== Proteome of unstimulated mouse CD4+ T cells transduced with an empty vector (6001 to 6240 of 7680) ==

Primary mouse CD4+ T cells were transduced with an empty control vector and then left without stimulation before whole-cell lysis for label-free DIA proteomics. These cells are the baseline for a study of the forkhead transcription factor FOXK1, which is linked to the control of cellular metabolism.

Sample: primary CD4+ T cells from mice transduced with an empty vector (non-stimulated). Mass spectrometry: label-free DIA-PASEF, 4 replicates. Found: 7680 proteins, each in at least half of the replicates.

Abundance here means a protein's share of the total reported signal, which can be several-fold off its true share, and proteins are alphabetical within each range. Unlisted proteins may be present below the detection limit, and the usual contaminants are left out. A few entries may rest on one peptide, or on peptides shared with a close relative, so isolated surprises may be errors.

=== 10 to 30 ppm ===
A-kinase anchor protein 1, mitochondrial (Akap1) [O08715]; Beta-1,3-galactosyltransferase 6 (B3galt6) [Q91Z92]; Coiled-coil domain-containing protein 174 (Ccdc174) [Q3U155]; Centrosomal protein of 152 kDa (Cep152) [A2AUM9]; Cyclin-dependent kinase 2-interacting protein (Cinp) [Q9D0V8]; Dual specificity protein kinase CLK1 (Clk1) [P22518]; Dual specificity protein kinase CLK2 (Clk2) [O35491]; Nondiscriminating glutamyl-tRNA synthetase EARS2, mitochondrial (Ears2) [Q9CXJ1].
GSK3B-interacting protein (Gskip) [Q8BGR8]; T-cell immunomodulatory protein (Itfg1) [Q99KW9]; Protein NATD1 (Natd1) [Q9DBW3]; Calcium release-activated calcium channel protein 1 (Orai1) [Q8BWG9]; UPF0547 protein C16orf87 homolog (Q9CR55); RAB23, member RAS oncogene family (Rab23) [Q9D4I9]; Equilibrative nucleoside transporter 3 (Slc29a3) [Q99P65]; Transport and Golgi organization protein 6 homolog (Tango6) [Q8C3S2].
Sigma intracellular receptor 2 (Tmem97) [Q8VD00]; E3 ubiquitin ligase TRAF3IP2 (Traf3ip2) [Q8N7N6]; Tetratricopeptide repeat protein 32 (Ttc32) [Q9DAC7].

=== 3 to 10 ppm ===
RIKEN cDNA 2310061I04 gene (2310061I04Rik) [B8JJ69]; RIKEN cDNA 2410002F23 gene (2410002F23Rik) [Q3TE80]; ATP-binding cassette sub-family B member 10, mitochondrial (Abcb10) [Q9JI39]; Phosphatidylserine lipase ABHD16A (Abhd16a) [Q9Z1Q2]; Double-stranded RNA-specific editase 1 (Adarb1) [Q91ZS8]; Probable inactive tRNA-specific adenosine deaminase-like protein 3 (Adat3) [Q6PAT0]; AarF domain-containing protein kinase 1 (Adck1) [Q9D0L4]; Afadin (Afdn) [Q9QZQ1]; Angiogenic factor with G patch and FHA domains 1 (Aggf1) [Q7TN31]; Glycogen debranching enzyme (Agl) [F8VPN4]; A kinase (PRKA) anchor protein 11 (Akap11) [E9Q777]; tRNA (carboxymethyluridine(34)-5-O)-methyltransferase ALKBH8 (Alkbh8) [Q80Y20]; Ankyrin repeat domain-containing protein 11 (Ankrd11) [E9Q4F7]; Rho GTPase activating protein 12 (Arhgap12) [A0A0A0MQ95]; Rho GTPase-activating protein 19 (Arhgap19) [Q8BRH3]; ARL14 effector protein (Arl14ep) [Q8BIX3].
Arylsulfatase A (Arsa) [P50428]; Ankyrin repeat and SOCS box protein 3 (Asb3) [Q9WV72]; Abnormal spindle-like microcephaly-associated protein homolog (Aspm) [Q8CJ27]; V-type proton ATPase 116 kDa subunit a 1 (Atp6v0a1) [Q9Z1G4]; ATR-interacting protein (Atrip) [Q8BMG1]; Beta-1,4-galactosyltransferase 5 (B4galt5) [Q9JMK0]; HMG box transcription factor BBX (Bbx) [Q8VBW5]; Bifunctional apoptosis regulator (Bfar) [Q8R079]; BRD4-interacting chromatin-remodeling complex-associated protein-like (Bicral) [Q8CHH5]; Biogenesis of lysosome-related organelles complex 1 subunit 1 (Bloc1s1) [O55102]; Serine/threonine-protein kinase B-raf (Braf) [P28028]; Transcription factor IIIB 90 kDa subunit (Brf1) [Q8CFK2]; BTB/POZ domain-containing protein 1 (Btbd1) [P58544]; Cytosolic arginine sensor for mTORC1 subunit 1 (Castor1) [Q9CWQ8]; Coiled-coil domain-containing protein 71 (Ccdc71) [Q8VEG0]; Protein Daple (Ccdc88c) [Q6VGS5].
C-C motif chemokine 1 (Ccl1) [P10146]; G1/S-specific cyclin-D2 (Ccnd2) [P30280]; CDAN1-interacting nuclease 1 (Cdin1) [Q3U4G0]; CDK5 regulatory subunit-associated protein 2 (Cdk5rap2) [Q8K389]; CDKN2AIP N-terminal-like protein (Cdkn2aipnl) [Q9D211]; Centrosomal AT-AC splicing factor (Cenatac) [Q4VA36]; Centromere protein I (Cenpi) [Q8K1K4]; Centrosomal protein of 128 kDa (Cep128) [Q8BI22]; Centrosomal protein of 19 kDa (Cep19) [Q9CQA8]; E3 ubiquitin-protein ligase CHFR (Chfr) [Q810L3]; Carbohydrate sulfotransferase 12 (Chst12) [Q99LL3]; H(+)/Cl(-) exchange transporter 7 (Clcn7) [O70496]; C-type lectin domain family 11 member A (Clec11a) [O88200]; CCR4-NOT transcription complex subunit 6 (Cnot6) [Q8K3P5]; COMM domain-containing protein 8 (Commd8) [Q9CZG3]; Cytokine receptor-like factor 2 (Crlf2) [Q8CII9].
Cryptochrome-1 (Cry1) [P97784]; Cystatin-C (Cst3) [P21460]; Protein CutA (Cuta) [Q9CQ89]; Cytohesin-3 (Cyth3) [O08967]; DDB1 and CUL4 associated factor 4 (Dcaf4) [A0A1Y7VNZ0]; Triacylglycerol hydrolase DDHD2 (Ddhd2) [Q80Y98]; ATP-dependent DNA helicase DDX11 (Ddx11) [Q6AXC6]; Diacylglycerol O-acyltransferase 1 (Dgat1) [Q9Z2A7]; Probable ATP-dependent RNA helicase DHX40 (Dhx40) [Q6PE54]; Protein diaphanous homolog 2 (Diaph2) [O70566]; DnaJ homolog subfamily C member 16 (Dnajc16) [Q80TN4]; Dual specificity protein phosphatase 12 (Dusp12) [Q9D0T2]; Segment polarity protein dishevelled homolog DVL-3 (Dvl3) [Q61062]; Transcription factor E4F1 (E4f1) [Q8CCE9]; EH domain binding protein 1-like 1 (Ehbp1l1) [E9QP49]; Ectopic P granules protein 5 homolog (Epg5) [Q80TA9].
ERO1-like protein beta (Ero1b) [Q8R2E9]; Separin (Espl1) [P60330]; Fumarylacetoacetase (Fah) [P35505]; Protein FAM221A (Fam221a) [Q8C790]; Family with sequence similarity 98, member C (Fam98c) [E9PYD1]; F-box only protein 4 (Fbxo4) [Q8CHQ0]; FERRY endosomal RAB5 effector complex subunit 3 (Ferry3) [Q91YN0]; Peptidyl-prolyl cis-trans isomerase FKBP11 (Fkbp11) [Q9D1M7]; Choline/ethanolamine transporter FLVCR1 (Flvcr1) [B2RXV4]; Fibronectin type-III domain-containing protein 3A (Fndc3a) [Q8BX90]; Folylpolyglutamate synthase, mitochondrial (Fpgs) [P48760]; Glucose-induced degradation protein 8 homolog (Gid8) [Q9D7M1]; G-protein coupled receptor 68 (Gpr68) [Q8BFQ3]; Golgi pH regulator (Gpr89) [Q8BS95]; G-protein-signaling modulator 3 (Gpsm3) [Q3U1Z5]; Glutathione S-transferase A1 (Gsta1) [P13745].
HCLS1-associated protein X-1 (Hax1) [O35387]; HECT domain E3 ubiquitin protein ligase 4 (Hectd4) [E9Q2E4]; Methyltransferase HEMK2 (Hemk2) [Q6SKR2]; BLOC-2 complex member HPS5 (Hps5) [P59438]; Homologous recombination OB-fold protein (Hrob) [Q32P12]; Alpha-L-iduronidase (Idua) [P48441]; Immunoglobulin heavy variable 5-4 (Ighv5-12) [A0A075B5P9]; Interferon regulatory factor 5 (Irf5) [P56477]; Iron-sulfur cluster assembly 1 homolog, mitochondrial (Isca1) [Q9D924]; Histone acetyltransferase KAT2A (Kat2a) [Q9JHD2]; Beta-1,3-N-acetylglucosaminyltransferase lunatic fringe (Lfng) [O09010]; Leucine-rich repeat protein 1 (Lrr1) [D3YY91]; Transcription factor MafK (Mafk) [Q61827]; Mitogen-activated protein kinase kinase kinase 1 (Map3k1) [P53349]; Mitogen-activated protein kinase kinase kinase 3 (Map3k3) [Q61084]; Mitogen-activated protein kinase kinase kinase 8 (Map3k8) [Q07174].
non-specific serine/threonine protein kinase (Mast3) [A0A1D5RM97]; Methyl-CpG-binding domain protein 4 (Mbd4) [Q9Z2D7]; Myelin basic protein (Mbp) [P04370]; MBT domain-containing protein 1 (Mbtd1) [Q6P5G3]; Mediator of RNA polymerase II transcription subunit 28 (Med28) [Q920D3]; 12S rRNA N(4)-cytidine methyltransferase METTL15 (Mettl15) [Q9DCL4]; Methyltransferase like 7A1 (Mettl7a1) [Q8C6B0]; Mitofusin-2 (Mfn2) [Q80U63]; Major facilitator superfamily domain containing 6 (Mfsd6) [D3Z183]; Protein AF-10 (Mllt10) [O54826]; M-phase-specific PLK1-interacting protein (Mplkip) [Q9D011]; Metallophosphoesterase 1 (Mppe1) [Q80XL7]; Magnesium transporter MRS2 homolog, mitochondrial (Mrs2) [Q5NCE8]; Phosphatidylinositol-3,5-bisphosphate 3-phosphatase MTMR14 (Mtmr14) [Q8VEL2]; Methionine synthase (Mtr) [A6H5Y3]; NEDD4-binding protein 2-like 2 (N4bp2l2) [Q8JZS6].
N-alpha-acetyltransferase 80 (Naa80) [Q9R123]; Glutamine-dependent NAD(+) synthetase (Nadsyn1) [Q711T7]; Nck-associated protein 1 (Nckap1) [P28660]; NEDD4 family-interacting protein 1 (Ndfip1) [Q8R0W6]; NADH dehydrogenase (ubiquinone) complex I, assembly factor 6 (Ndufaf6) [A2AIL4]; Protein NLRC5 (Nlrc5) [C3VPR6]; Nicotinamide/nicotinic acid mononucleotide adenylyltransferase 3 (Nmnat3) [Q99JR6]; Neuropilin-1 (Nrp1) [P97333]; 5'-nucleotidase domain-containing protein 3 (Nt5dc3) [Q3UHB1]; Oxidized purine nucleoside triphosphate hydrolase (Nudt1) [P53368]; Prolyl 3-hydroxylase OGFOD1 (Ogfod1) [Q3U0K8]; Oxysterol-binding protein-related protein 2 (Osbpl2) [Q8BX94]; Pannexin-1 (Panx1) [Q9JIP4]; Polycomb group RING finger protein 1 (Pcgf1) [Q8R023]; High affinity 3',5'-cyclic-AMP phosphodiesterase 7A (Pde7a) [P70453]; Period circadian protein homolog 1 (Per1) [O35973].
Profilin-2 (Pfn2) [Q9JJV2]; Phosphatase and actin regulator (Phactr2) [F7D4H5]; PHD finger protein 21A (Phf21a) [A2AHG4]; 5-phosphohydroxy-L-lysine phospho-lyase (Phykpl) [Q8R1K4]; E3 SUMO-protein ligase PIAS4 (Pias4) [Q9JM05]; Membrane-associated tyrosine- and threonine-specific cdc2-inhibitory kinase (Pkmyt1) [Q9ESG9]; Pleckstrin homology domain-containing family G member 2 (Plekhg2) [Q6KAU7]; Perilipin-2 (Plin2) [P43883]; Procollagen-lysine,2-oxoglutarate 5-dioxygenase 2 (Plod2) [Q9R0B9]; Proline-rich nuclear receptor coactivator 1 (Pnrc1) [Q3TWH3]; DNA-directed RNA polymerase III subunit RPC5 (Polr3e) [Q9CZT4]; Serine/threonine-protein phosphatase 2A regulatory subunit B'' subunit gamma (Ppp2r3c) [Q9JK24]; Lysosomal thioesterase PPT2 (Ppt2) [O35448]; PR domain zinc finger protein 10 (Prdm10) [Q3UTQ7]; Protein kinase C iota type (Prkci) [Q62074]; Pyridine nucleotide-disulfide oxidoreductase domain-containing protein 1 (Pyroxd1) [Q3TMV7].
Uncharacterized protein C1orf21 homolog (Q8K207); Sulfhydryl oxidase 1 (Qsox1) [Q8BND5]; DNA repair protein RAD51 homolog 3 (Rad51c) [Q924H5]; DNA repair and recombination protein RAD54-like (Rad54l) [P70270]; Serine hydrolase RBBP9 (Rbbp9) [O88851]; ATP-dependent DNA helicase Q5 (Recql5) [Q8VID5]; Reticulophagy regulator 2 (Retreg2) [Q6NS82]; DNA-binding protein Rfx5 (Rfx5) [Q9JL61]; Rearranged L-myc fusion sequence (Rlf) [A2A7F4]; E3 ubiquitin-protein ligase RNF170 (Rnf170) [Q8CBG9]; E3 ubiquitin-protein ligase RNF6 (Rnf6) [Q9DBU5]; Ribonuclease P protein subunit p14 (Rpp14) [Q9CQH8]; NAD(P)H oxidoreductase RTN4IP1, mitochondrial (Rtn4ip1) [Q924D0]; Semaphorin-4B (Sema4b) [Q62179]; Sentrin-specific protease 6 (Senp6) [Q6P7W0]; SH2B adapter protein 1 (Sh2b1) [Q91ZM2].
SH3KBP1-binding protein 1 (Shkbp1) [Q6P7W2]; SKA complex subunit 1 (Ska1) [Q9CPV1]; SLAIN motif-containing protein 1 (Slain1) [Q68FF7]; Reduced folate transporter (Slc19a1) [P41438]; Solute carrier family 25 member 16 (Slc25a16) [Q8C0K5]; Solute carrier family 25 member 32 (Slc25a32) [Q8BMG8]; Solute carrier family 25 member 35 (Slc25a35) [Q5SWT3]; Solute carrier family 25 member 45 (Slc25a45) [Q8CFJ7]; Solute carrier family 38 member 10 (Slc38a10) [Q5I012]; Zinc transporter ZIP6 (Slc39a6) [Q8C145]; SPRY domain containing 3 (Spryd3) [E9Q9B3]; Protein phosphatase Slingshot homolog 1 (Ssh1) [Q76I79]; CMP-N-acetylneuraminate-poly-alpha-2,8-sialyltransferase (St8sia4) [Q64692]; SPT20 SAGA complex component (Supt20) [A0A0G2JGY6]; Histone-lysine N-methyltransferase (Suv39h2) [A0A0R4J074]; Synaptogyrin-1 (Syngr1) [O55100].
TATA box-binding protein-associated factor RNA polymerase I subunit B (Taf1b) [P97358]; TatD DNase domain containing 2 (Tatdn2) [B7ZNL9]; TBC1 domain family member 4 (Tbc1d4) [Q8BYJ6]; Activator protein 4 (Tfap4) [Q9JIZ5]; TGF-beta receptor type-1 (Tgfbr1) [Q64729]; Mitochondrial import inner membrane translocase subunit Tim8 A (Timm8a1) [Q9WVA2]; Mitochondrial import inner membrane translocase subunit Tim8 B (Timm8b) [P62077]; Transmembrane protein 154 (Tmem154) [Q8C4Q9]; Transmembrane protein 222 (Tmem222) [Q8BVA2]; Membralin (Tmem259) [Q8CIV2]; Transmembrane protein 59 (Tmem59) [Q9QY73]; Trinucleotide repeat-containing gene 6A protein (Tnrc6a) [Q3UHK8]; Tensin-1 (Tns1) [E9Q0S6]; Toll-interacting protein (Tollip) [Q9QZ06]; Mitochondrial import receptor subunit TOM40B (Tomm40l) [Q9CZR3]; Torsin-3A (Tor3a) [Q9ER38].
Thymocyte selection-associated high mobility group box protein TOX (Tox) [Q66JW3]; Tropomyosin beta chain (Tpm2) [P58774]; EKC/KEOPS complex subunit Tprkb (Tprkb) [Q8QZZ7]; Protein-tyrosine sulfotransferase 2 (Tpst2) [O88856]; T cell receptor beta, variable 12-1 (Trbv12-1) [A0A0B4J1H0]; Zinc finger protein RFP (Trim27) [Q62158]; E3 ubiquitin-protein ligase TRIM65 (Trim65) [Q8BFW4]; Thiosulfate sulfurtransferase/rhodanese-like domain-containing protein 3 (Tstd3) [Q9D0B5]; Gamma-tubulin complex component 5 (Tubgcp5) [Q8BKN5]; Gamma-tubulin complex component 6 (Tubgcp6) [G5E8P0]; Tyrosine-protein kinase TXK (Txk) [P42682]; Thioredoxin domain-containing protein 15 (Txndc15) [Q6P6J9]; E3 ubiquitin-protein ligase E3D (Ube3d) [Q8BX13]; UDP-glucuronic acid decarboxylase 1 (Uxs1) [Q91XL3]; Guanine nucleotide exchange factor VAV2 (Vav2) [Q60992]; Transcription cofactor vestigial-like protein 4 (Vgll4) [Q80V24].
WD repeat domain phosphoinositide-interacting protein 3 (Wdr45b) [Q9CR39]; Endoribonuclease YbeY (Ybey) [Q8CAV0]; Protein YIPF6 (Yipf6) [Q8BR70]; Zinc finger and BTB domain-containing protein 14 (Zbtb14) [Q08376]; Zinc finger and BTB domain containing 2 (Zbtb2) [Q3V3W4]; Zinc finger CCCH domain-containing protein 8 (Zc3h8) [Q9JJ48]; Palmitoyltransferase ZDHHC21 (Zdhhc21) [Q9D270]; Zinc finger protein 512B (Zfp512b) [B7ZCR6]; E3 ubiquitin-protein ligase ZFP91 (Zfp91) [Q62511]; Zinc finger matrin-type protein 3 (Zmat3) [O54836]; Zinc finger, MYM domain containing 1 (Zmym1) [Q3TJB1]; Zinc finger protein 609 (Znf609) [Q8BZ47]; Zinc finger and SCAN domain-containing protein 21 (Zscan21) [Q07231].